Na+-translocating membrane potential-generating system MpsC domain-containing protein (SAUSA300_0178), Staphylococcus aureus

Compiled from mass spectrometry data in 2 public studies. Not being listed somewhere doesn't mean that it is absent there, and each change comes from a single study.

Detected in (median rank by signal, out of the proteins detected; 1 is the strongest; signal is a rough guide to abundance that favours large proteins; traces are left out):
cultured cells; no. 930 of 1900 (1 study)

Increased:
500 µM 2,2-dipyridyl (6 h) vs untreated — Staphylococcus aureus USA300 LAC wild-type cells grown in TSB — 1.6× (n=3)
6 h vs 3 h of growth — cells of Staphylococcus aureus USA300 LAC grown in TSB — 2× (n=4)